== Proteins in human kidney cortex biopsies from brain-dead deceased donors, measured by gel-slice spectral counting [1-247 of 6176] ==

Needle biopsies were taken from the cortex of kidneys donated after brain death while the organs were prepared for transplantation. Biopsies from grafts that later worked well and from grafts with suboptimal function were pooled and run on SDS-PAGE. Each gel lane was cut into slices, and peptides from each slice were identified by LC-MS/MS. This approach, called PROTOMAP, tracks where each protein migrates, so fragments from proteolysis can be told apart from intact protein.

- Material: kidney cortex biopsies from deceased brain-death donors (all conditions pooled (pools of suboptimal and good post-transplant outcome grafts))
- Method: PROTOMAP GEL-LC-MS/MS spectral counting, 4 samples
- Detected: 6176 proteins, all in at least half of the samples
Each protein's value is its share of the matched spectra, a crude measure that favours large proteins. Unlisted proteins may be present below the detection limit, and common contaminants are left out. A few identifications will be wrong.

- ALB  0.98%
- MYH9  0.93%
- ACTG1  0.72%
- LRP2  0.61%
- CLTC  0.6%
- PLEC  0.57%
- AHNAK  0.56%
- ATP1A1  0.55%
- SPTBN1  0.53%
- ATP5F1A  0.5%
- FLNA  0.48%
- DYNC1H1  0.46%
- SPTAN1  0.44%
- HSPD1  0.44%
- HSPG2  0.42%
- GAPDH  0.41%
- ACTN4  0.41%
- SLC25A5  0.41%
- PCK2  0.4%
- HADHA  0.4%
- COL6A3  0.38%
- TLN1  0.38%
- HSP90AA1  0.37%
- ENO1  0.36%
- MSN  0.36%
- GATM  0.34%
- ATP5F1B  0.32%
- H4C1  0.32%
- EEF1A1  0.31%
- PKM  0.3%
- MYH10  0.3%
- FLNB  0.29%
- TUBB  0.29%
- ALDOB  0.29%
- LMNA  0.29%
- CUBN  0.28%
- NNT  0.27%
- ACO2  0.26%
- RPS27A  0.26%
- ALDH6A1  0.26%
- ECHS1  0.26%
- IDH2  0.25%
- PC  0.25%
- ASS1  0.25%
- C3  0.25%
- EHHADH  0.24%
- TUBA1B  0.24%
- KRT8  0.24%
- CRYAB  0.23%
- SLC25A3  0.23%
- VIM  0.23%
- SERPINA1  0.23%
- H2BC5  0.23%
- ACSM2A  0.22%
- GSTA1  0.22%
- GLUD1  0.22%
- PRKDC  0.22%
- ACY1  0.21%
- ANPEP  0.21%
- HSPA8  0.21%
- HSP90B1  0.21%
- ACAT1  0.2%
- LDHB  0.2%
- OGDH  0.2%
- MYH11  0.2%
- TPI1  0.2%
- HSPA9  0.2%
- FBP1  0.2%
- EZR  0.2%
- BHMT  0.2%
- COL14A1  0.2%
- ALDH4A1  0.19%
- H2AC7  0.19%
- LRPPRC  0.18%
- AIFM1  0.18%
- HSPA5  0.18%
- COL18A1  0.18%
- PGK1  0.18%
- PPIA  0.17%
- VCL  0.17%
- IMMT  0.17%
- CNDP2  0.17%
- EEF2  0.17%
- UBA1  0.16%
- COL12A1  0.16%
- ACSL1  0.16%
- ACO1  0.16%
- PCCA  0.16%
- H1-4  0.15%
- TF  0.15%
- ALDH1L1  0.15%
- DPP4  0.15%
- H3-3A  0.15%
- ADH1B  0.15%
- ACAA2  0.15%
- PEBP1  0.15%
- HADHB  0.15%
- ALDH2  0.14%
- PRDX1  0.14%
- SHMT1  0.14%
- HSPA1A  0.14%
- FGA  0.14%
- IQGAP1  0.14%
- KRT18  0.14%
- HSP90AB1  0.14%
- UMOD  0.14%
- ATP6V1A  0.14%
- VIL1  0.14%
- MAOB  0.14%
- PFKL  0.13%
- ABAT  0.13%
- TKT  0.13%
- ACSF2  0.13%
- SDHA  0.13%
- HNRNPU  0.13%
- LAMA5  0.13%
- AK4  0.13%
- CALD1  0.13%
- MVP  0.13%
- NDUFS1  0.12%
- P0DOX5 Immunoglobulin gamma-1 heavy chain  0.12%
- TUFM  0.12%
- BGN  0.12%
- AK2  0.12%
- GANAB  0.12%
- PDIA3  0.12%
- SYNE2  0.12%
- HBB  0.12%
- HIBCH  0.12%
- MTHFD1  0.12%
- MGAM  0.12%
- DMGDH  0.12%
- PDZK1  0.12%
- VDAC1  0.12%
- MME  0.11%
- GPI  0.11%
- ECH1  0.11%
- COPA  0.11%
- HNRNPA2B1  0.11%
- MYO6  0.11%
- UQCRC1  0.11%
- ETFB  0.11%
- HADH  0.11%
- SLC25A11  0.11%
- HSPE1  0.11%
- CA2  0.11%
- SOD2  0.11%
- LRBA  0.11%
- HNRNPM  0.11%
- CFL1  0.11%
- MDH2  0.11%
- HBA1  0.11%
- DCXR  0.11%
- CTSD  0.1%
- PGAM1  0.1%
- ANXA6  0.1%
- SELENBP1  0.1%
- RRBP1  0.1%
- HSPB1  0.1%
- ANXA2  0.1%
- AKR1A1  0.1%
- TNS1  0.1%
- AGRN  0.1%
- CRYZ  0.1%
- PRDX6  0.1%
- VCP  0.1%
- WDR1  0.099%
- SUCLG2  0.099%
- MAP4  0.098%
- A2M  0.097%
- UQCRC2  0.097%
- DLD  0.096%
- DDC  0.096%
- COL6A1  0.096%
- EPRS1  0.096%
- ANK3  0.095%
- TKFC  0.095%
- DHX9  0.095%
- SORD  0.095%
- ACADM  0.094%
- ALDH7A1  0.094%
- SLC25A13  0.094%
- LDHA  0.094%
- C4A  0.094%
- ATP1B1  0.094%
- IQGAP2  0.093%
- SLC12A1  0.093%
- NUMA1  0.092%
- PCK1  0.092%
- PFN1  0.092%
- AHCY  0.092%
- TNXB  0.091%
- NCL  0.091%
- PRDX3  0.091%
- ACADVL  0.091%
- NAT8  0.09%
- ATP6V1B2  0.09%
- HSD17B4  0.09%
- C11orf54  0.09%
- LMNB2  0.09%
- CTNND1  0.089%
- NHERF1  0.088%
- RBP4  0.088%
- COX4I1  0.088%
- SOD1  0.087%
- XRCC5  0.087%
- KRT19  0.086%
- CMBL  0.085%
- CRYL1  0.085%
- LONP1  0.085%
- OGDHL  0.084%
- CPT1A  0.084%
- MYO1C  0.084%
- HNRNPK  0.084%
- TPM4  0.083%
- ALDOA  0.083%
- HUWE1  0.083%
- SLC25A6  0.083%
- CYCS  0.082%
- YWHAE  0.082%
- CBR1  0.082%
- RIDA  0.082%
- CLIC4  0.082%
- GPD1  0.081%
- EIF3A  0.081%
- CTNNA1  0.08%
- ATP5PO  0.08%
- GOT2  0.08%
- AGMAT  0.08%
- VDAC2  0.079%
- NPM1  0.079%
- SLC27A2  0.079%
- FERMT2  0.078%
- ALDH1A1  0.078%
- MACF1  0.078%
- UTRN  0.078%
- CHDH  0.078%
- SLC4A4  0.078%
- SUCLG1  0.078%
- GLYAT  0.078%
- LUM  0.078%
- RAB1A  0.077%
- GSN  0.077%
- ETFA  0.077%
- GLS  0.077%
- ACTA1  0.077%
- YWHAZ  0.077%

Proximal tubule proteins stand out, including the endocytic receptors megalin (LRP2) and cubilin, together with gluconeogenic and metabolic enzymes such as PCK2, ALDOB and GATM and many mitochondrial proteins. Cytoskeletal proteins that matter in podocytes, such as myosin-9, alpha-actinin-4 and talin-1, rank high, and the slit-diaphragm protein KIRREL1 is detected at low level. Albumin comes from blood and from filtered protein taken up by tubules, and spectral counting tends to favour very large proteins such as plectin and AHNAK. Values are each protein's share of all spectral counts, not absolute amounts. The replicates are technical repeats of pooled biopsies, not separate donors.